== Transcription initiation factor TFIID subunit 11 (TAF11), Saccharomyces cerevisiae ==

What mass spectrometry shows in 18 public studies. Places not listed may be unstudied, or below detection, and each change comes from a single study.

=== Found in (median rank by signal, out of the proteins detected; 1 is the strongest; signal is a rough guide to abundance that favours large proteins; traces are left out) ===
• cultured cells  rank 2100 of 3900 (13 studies, middle half 1800 to 2400)

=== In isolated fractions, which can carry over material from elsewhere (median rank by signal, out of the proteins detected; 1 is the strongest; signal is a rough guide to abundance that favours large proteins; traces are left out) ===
• cultured cells, chromatin  rank 450 of 4600 (1 study)

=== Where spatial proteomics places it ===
• nucleus  yeast cells

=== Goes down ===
• Saccharomyces cerevisiae chemostat cultures at dilution rate 0.2 per hour | nitrogen limitation (C/N 30) vs carbon limitation | 1.4× (n=2)
• Saccharomyces cerevisiae chemostat cultures at dilution rate 0.2 per hour | nitrogen limitation (C/N 50) vs carbon limitation | 1.6× (n=2)
• chromatin fraction of alpha-factor G1-arrested Saccharomyces cerevisiae cells | Zeocin vs untreated, in wild-type cells | 3× (n=3)

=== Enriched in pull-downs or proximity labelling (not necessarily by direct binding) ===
• anti-HA pull-downs from Saccharomyces cerevisiae cell lysates | HA-PUB1 WT pull-down vs background control pull-down | 4.9× (n=5)
• anti-GFP pull-downs from Saccharomyces cerevisiae cells expressing GFP, induced with galactose for 5 h | GFP-Mrp17 pull-down vs GFP alone | quantified only in GFP-Mrp17 (n=4)

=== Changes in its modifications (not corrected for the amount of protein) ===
• S236 phosphorylation (Q04226): Saccharomyces cerevisiae wild-type cells grown in synthetic dextrose complete medium | nitrogen starvation vs exponential growth, wild type | 1.5× higher (n=6)